# Proteome of the postnatal day 7 wild-type mouse hippocampus [1-492 of 2464]

Hippocampi were taken from wild-type mice one week after birth and analysed as whole-tissue lysates by data-independent acquisition mass spectrometry. They serve as the wild-type reference in a study of creatine transporter deficiency, an X-linked disorder caused by mutations in the creatine transporter gene Slc6a8 that leaves the brain short of creatine and causes intellectual disability in children.

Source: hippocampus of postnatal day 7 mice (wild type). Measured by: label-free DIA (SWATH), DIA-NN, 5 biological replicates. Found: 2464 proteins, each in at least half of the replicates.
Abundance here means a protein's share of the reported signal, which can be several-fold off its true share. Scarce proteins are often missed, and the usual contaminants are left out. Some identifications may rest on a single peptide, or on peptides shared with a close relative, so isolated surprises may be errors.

1. Tuba1a	4.1%
2. Tubb5	2%
3. Tuba4a	1.6%
4. H4c1	1.3%
5. H2bc7/H2bc14/H2bc3/…	1.2%
6. Calm1/Calm2/Calm3	1%
7. Ppia	1%
8. Tubb2b	0.97%
9. Fabp7	0.79%
10. Ckb	0.77%
11. Gapdh	0.76%
12. Ubb/Ubc/Rps27a/…	0.65%
13. Cfl1	0.63%
14. Dpysl2	0.6%
15. Hsp90ab1	0.58%
16. Hspa8	0.58%
17. Gng2	0.53%
18. Ywhag	0.51%
19. Fabp5	0.51%
20. Tubb3	0.48%
21. Dpysl3	0.46%
22. Atp5f1a	0.43%
23. Mdh1	0.43%
24. Mapt	0.43%
25. Atp5f1b	0.42%
26. Acot7	0.42%
27. Eno1	0.38%
28. Ywhaz	0.36%
29. Gnao1	0.36%
30. Prdx2	0.34%
31. Mif	0.33%
32. Pebp1	0.33%
33. Ywhae	0.33%
34. Slc25a4	0.32%
35. Tubb2a	0.32%
36. Crym	0.31%
37. Pfn1	0.29%
38. Crmp1	0.29%
39. Gnb1	0.29%
40. Atp1b1	0.28%
41. Mdh2	0.28%
42. Hnrnpk	0.28%
43. Hsp90aa1	0.27%
44. Vim	0.27%
45. Eef1a1	0.26%
46. Hspe1	0.25%
47. Ncam1	0.25%
48. Pkm	0.25%
49. Uchl1	0.24%
50. Ldha	0.24%
51. Hnrnpa2b1	0.24%
52. Cntn1	0.24%
53. Rplp1	0.24%
54. Stmn1	0.23%
55. Aldoa	0.23%
56. Dbi	0.23%
57. Slc25a5	0.23%
58. Alb	0.22%
59. Rtn1	0.21%
60. H1-4	0.2%
61. Actb	0.2%
62. Vdac1	0.2%
63. Gdi1	0.2%
64. Actg1	0.19%
65. Map1b	0.19%
66. Basp1	0.19%
67. Prdx5	0.19%
68. Arpc4	0.19%
69. Rps16	0.18%
70. Cltc	0.18%
71. Cs	0.18%
72. Pafah1b2	0.18%
73. Cox5b	0.18%
74. Ube2n	0.18%
75. Rpl27a	0.18%
76. Hint1	0.18%
77. Atp5mg	0.18%
78. Dpysl5	0.17%
79. Marcks	0.17%
80. Ywhah	0.17%
81. Pgam1	0.17%
82. Rps25	0.17%
83. Gstp1	0.17%
84. Rab1a	0.17%
85. Nsf	0.17%
86. Cmpk1	0.17%
87. Gnb2	0.16%
88. Tpi1	0.16%
89. Aco2	0.16%
90. Vcp	0.16%
91. Rps3	0.16%
92. Psap	0.16%
93. Tkt	0.16%
94. H1-3	0.16%
95. Arhgdia	0.16%
96. Nme2	0.15%
97. Vamp2	0.15%
98. Rpl4	0.15%
99. Cdc42	0.15%
100. Eef1b	0.15%
101. Cox4i1	0.15%
102. Ndufa4	0.15%
103. Sod1	0.15%
104. Atp5po	0.15%
105. Cct3	0.14%
106. Fscn1	0.14%
107. Uba2	0.14%
108. Rps7	0.14%
109. Gdi2	0.14%
110. Ppp3ca	0.14%
111. Vdac3	0.13%
112. Cox7c	0.13%
113. Gap43	0.13%
114. Atp1a3	0.13%
115. Pafah1b3	0.13%
116. Pcbp2	0.13%
117. Ppp2cb/Ppp2ca	0.13%
118. Oxct1	0.13%
119. Pgk1	0.13%
120. Map2	0.13%
121. Rpl30	0.13%
122. Rab11b	0.13%
123. Acta2/Actc1/Acta1	0.13%
124. Gpi	0.13%
125. Rps9	0.12%
126. Rps13	0.12%
127. Hnrnpa1	0.12%
128. Rpl7a	0.12%
129. Rpl6	0.12%
130. Got2	0.12%
131. Hnrnpab	0.12%
132. Camk2b	0.12%
133. Ddah1	0.12%
134. Stxbp1	0.12%
135. Rpsa	0.12%
136. Ddx39a/Ddx39b	0.12%
137. Glud1	0.12%
138. Rpl14	0.12%
139. Ywhaq	0.12%
140. Ywhab	0.12%
141. Rps18	0.12%
142. Hnrnpu	0.12%
143. Atp1a1	0.12%
144. Psmb2	0.12%
145. Wdr1	0.12%
146. Ppib	0.11%
147. Acat1	0.11%
148. Snca	0.11%
149. Sncb	0.11%
150. Rplp2	0.11%
151. Rab7a	0.11%
152. Dnm1	0.11%
153. Idh1	0.11%
154. Atp5mf	0.11%
155. Dcx	0.11%
156. Rtn4	0.11%
157. Gpm6a	0.11%
158. Rps6	0.11%
159. Dstn	0.11%
160. Vdac2	0.11%
161. Uqcrc2	0.11%
162. Rps14	0.11%
163. Rpl12	0.11%
164. Arpc2	0.11%
165. Sptbn1	0.11%
166. Pdia6	0.11%
167. Usp5	0.11%
168. Cct4	0.11%
169. Pfn2	0.11%
170. Camk2a	0.11%
171. Uba1	0.11%
172. Prdx1	0.11%
173. Pcbp3/Pcbp2	0.11%
174. Rps8	0.11%
175. Ap2s1	0.1%
176. Pygb	0.1%
177. Hnrnph1	0.1%
178. Txn	0.1%
179. Ran	0.1%
180. Atp6v1a	0.1%
181. Eef2	0.1%
182. Atp2a2	0.1%
183. Syngr3	0.1%
184. Canx	0.1%
185. Ldhb	0.1%
186. Sfpq	0.1%
187. Slc25a3	0.099%
188. Rab3a	0.098%
189. Ap2b1	0.098%
190. Rpl18	0.098%
191. Hnrnpd	0.097%
192. Vat1	0.096%
193. Glul	0.095%
194. Ppp2r1a	0.095%
195. Rplp0	0.094%
196. Hk1	0.094%
197. Matr3	0.094%
198. Eef1g	0.094%
199. Cct7	0.093%
200. Pdia3	0.093%
201. Hspd1	0.093%
202. Cox6b1	0.093%
203. Nptn	0.092%
204. Rpl3	0.092%
205. Actr1a	0.091%
206. Hsp90b1	0.091%
207. Septin11	0.091%
208. Thy1	0.091%
209. Mtpn	0.091%
210. Cct8	0.091%
211. Slc1a3	0.09%
212. Dync1h1	0.09%
213. Mtatp8	0.09%
214. Anp32a	0.09%
215. H1-2	0.09%
216. Atp6v1e1	0.089%
217. Arpc1a	0.089%
218. Dclk1	0.089%
219. Map4	0.089%
220. Aldoc	0.089%
221. Rpl27	0.089%
222. Gnaq	0.089%
223. Ap2m1	0.089%
224. Pcbp1	0.088%
225. Rpl23	0.088%
226. Hspa5	0.087%
227. St13	0.087%
228. Gfap	0.087%
229. Atp5pd	0.087%
230. Gng4	0.087%
231. Opcml	0.087%
232. Vsnl1	0.086%
233. Rpl23a	0.086%
234. Calb2	0.086%
235. Atp5me	0.086%
236. Phb2	0.085%
237. Hnrnpa3	0.084%
238. Adh5	0.084%
239. Rpl9	0.084%
240. Cnrip1	0.084%
241. Rps19	0.084%
242. Sptan1	0.084%
243. Hnrnpdl	0.083%
244. Ptprz1	0.083%
245. Rpl7	0.083%
246. Eif5a	0.083%
247. Rab2a	0.082%
248. Banf1	0.082%
249. Lasp1	0.082%
250. Tcp1	0.082%
251. Ncdn	0.081%
252. Rpl13	0.081%
253. H1-5	0.081%
254. Rack1	0.081%
255. Uqcrc1	0.081%
256. Erh	0.08%
257. Pabpc1	0.08%
258. Rpl38	0.08%
259. Otub1	0.08%
260. Atp6v1b2	0.08%
261. Prdx6	0.08%
262. Rpl11	0.08%
263. Ptges3	0.08%
264. Hspa12a	0.079%
265. Amph	0.079%
266. Pgrmc1	0.079%
267. Eef1a2	0.079%
268. Syp	0.078%
269. Fasn	0.078%
270. Calr	0.078%
271. Cycs	0.078%
272. Lsm7	0.078%
273. Cxadr	0.078%
274. Cct5	0.077%
275. Ina	0.077%
276. Rpl26	0.077%
277. Fus	0.076%
278. Prkar2b	0.076%
279. Dbn1	0.076%
280. Rps23	0.076%
281. Rps10	0.076%
282. Vps35	0.076%
283. H2ax/H2ac21	0.076%
284. Gnai2	0.075%
285. Ube2v1/Ube2v2	0.075%
286. Rbmxl1	0.075%
287. Psma6	0.075%
288. Tpt1	0.075%
289. Ppp1r7	0.075%
290. Pcp4	0.075%
291. Ap2a1	0.073%
292. Tubb4b	0.073%
293. Cars1	0.073%
294. Rab10	0.073%
295. Psma7	0.072%
296. Arl8a	0.072%
297. Atp6v0a1	0.072%
298. Tpm1	0.072%
299. Septin3	0.071%
300. Psma1	0.071%
301. Cand1	0.071%
302. Rpl22	0.071%
303. Stx12	0.07%
304. Tpm3-rs7	0.07%
305. Eif4a1	0.07%
306. Ak1	0.07%
307. Actr2	0.07%
308. Rps28	0.07%
309. Arpc5	0.069%
310. Ckmt1	0.069%
311. Myl6	0.069%
312. Srsf1	0.069%
313. Gstm1	0.069%
314. H2ac4/H2ac6/H2ac7/…	0.069%
315. P4hb	0.069%
316. Uqcrfs1	0.068%
317. Gpm6b	0.068%
318. Hspa4	0.068%
319. H2az1/H2az2	0.068%
320. Syn1	0.068%
321. Kpnb1	0.068%
322. Rps3a	0.067%
323. Crip2	0.067%
324. Syngr1	0.067%
325. Septin7	0.067%
326. Slc3a2	0.067%
327. Rac1	0.067%
328. Palm	0.067%
329. Psma4	0.066%
330. Ndufs1	0.066%
331. Tubb4a	0.066%
332. Dpysl4	0.066%
333. Rpl13a	0.066%
334. Ndrg2	0.066%
335. Rpl31	0.066%
336. Atp5f1c	0.065%
337. Ybx1	0.064%
338. Cct2	0.064%
339. Ncan	0.064%
340. Slc6a11	0.064%
341. Cct6a	0.064%
342. Got1	0.064%
343. Ndufa13	0.064%
344. Hnrnpl	0.064%
345. Tardbp	0.064%
346. Sdhb	0.064%
347. Rtn3	0.063%
348. Hnrnpa0	0.063%
349. Uqcrb	0.063%
350. Cyrib	0.063%
351. Rap1b	0.063%
352. Stip1	0.063%
353. Npepps	0.063%
354. Rab1b	0.062%
355. Kctd12	0.062%
356. Cd200	0.062%
357. Hspa9	0.062%
358. Idh3a	0.062%
359. Vapa	0.062%
360. Mapre1	0.061%
361. Uqcr10	0.061%
362. Capza2	0.061%
363. Pick1	0.061%
364. Atp5pb	0.061%
365. Cotl1	0.06%
366. Fabp3	0.06%
367. Slc25a22	0.06%
368. Bdh1	0.06%
369. Rpl17	0.06%
370. Actr3	0.06%
371. Tufm	0.06%
372. Rab14	0.06%
373. Sfxn3	0.06%
374. Rufy3	0.059%
375. Ppa1	0.059%
376. Sh3gl2	0.059%
377. Rps12	0.059%
378. Rps4x	0.059%
379. Snap91	0.059%
380. Ppp3r1	0.059%
381. Pafah1b1	0.059%
382. Syt1	0.058%
383. Uqcrq	0.058%
384. Cox5a	0.058%
385. Pld3	0.058%
386. Rala	0.058%
387. Tmod2	0.058%
388. Nras	0.057%
389. Snrpb/Snrpn	0.057%
390. Nme1	0.057%
391. Rpl10a	0.056%
392. Pdha1	0.056%
393. Cfl2	0.056%
394. Gnai1	0.056%
395. Atp2b1	0.056%
396. Psmb1	0.056%
397. Add1	0.056%
398. Srm	0.056%
399. Ddx5	0.056%
400. Actr3b/Actr3	0.055%
401. Fh	0.055%
402. Cirbp	0.055%
403. Dnm1l	0.055%
404. Psmc6	0.055%
405. Elob	0.055%
406. Phb1	0.054%
407. Prkacb	0.054%
408. Pgls	0.054%
409. Dld	0.054%
410. Dctn2	0.054%
411. Ncald	0.054%
412. Mapre3	0.053%
413. Aldh1l1	0.053%
414. L1cam	0.053%
415. Set	0.053%
416. Usp14	0.053%
417. Psma5	0.053%
418. Nefl	0.053%
419. Cttn	0.052%
420. Nudt3	0.052%
421. Prmt1	0.052%
422. Mtco2	0.052%
423. Ncl	0.052%
424. Gda	0.052%
425. Rps24	0.052%
426. Atp6v1c1	0.051%
427. Blmh	0.051%
428. Dynlrb1	0.051%
429. Hmgb1	0.051%
430. Phgdh	0.051%
431. Syn2	0.051%
432. Ap2a2	0.051%
433. Sv2a	0.051%
434. Atp1b2	0.051%
435. Acly	0.051%
436. Rad23b	0.051%
437. Syncrip	0.051%
438. Erp29	0.051%
439. Gna11	0.051%
440. Pa2g4	0.05%
441. Eno2	0.05%
442. Myh10	0.05%
443. Ndufb5	0.049%
444. Rps15a	0.049%
445. Hnrnpc	0.049%
446. Hnrnpr	0.049%
447. Arl3	0.049%
448. Mob1b/Mob1a	0.049%
449. Psma3	0.049%
450. Dynll2	0.049%
451. Ilf2	0.049%
452. Hmgcs1	0.048%
453. C1qbp	0.048%
454. Serbp1	0.048%
455. Ufm1	0.048%
456. Rpl24	0.048%
457. Etfa	0.048%
458. Snap25	0.048%
459. Ppid	0.048%
460. Map1lc3a	0.048%
461. Negr1	0.048%
462. Eif4h	0.047%
463. Atp6v1h	0.047%
464. Rpl15	0.047%
465. Ppp3cb	0.047%
466. Tf	0.047%
467. Cbr1	0.047%
468. Prdx3	0.047%
469. Apoe	0.047%
470. Rps2	0.047%
471. Sars1	0.047%
472. Txnl1	0.047%
473. Skp1	0.047%
474. Stmn2	0.047%
475. Dhx9	0.047%
476. Lztfl1	0.047%
477. Uqcr11	0.047%
478. Cplx2	0.047%
479. Capzb	0.047%
480. Ddost	0.047%
481. Mpc2	0.047%
482. Gria2	0.047%
483. Macroh2a2	0.047%
484. Bsg	0.046%
485. Rpl18a	0.046%
486. Akr1a1	0.046%
487. Ptms	0.046%
488. Lmnb1	0.046%
489. Napg	0.046%
490. Nap1l1	0.046%
491. Scrn1	0.045%
492. Atp6v0d1	0.045%

Tubulins dominate the top of the list, along with collapsin response mediator proteins (Dpysl2, Dpysl3, Crmp1), tau and Tubb3, as expected in a brain still extending axons and dendrites. Brain fatty acid-binding protein Fabp7, a radial glia and neural progenitor marker, ranks high at this age, and brain creatine kinase (Ckb) is among the most abundant proteins.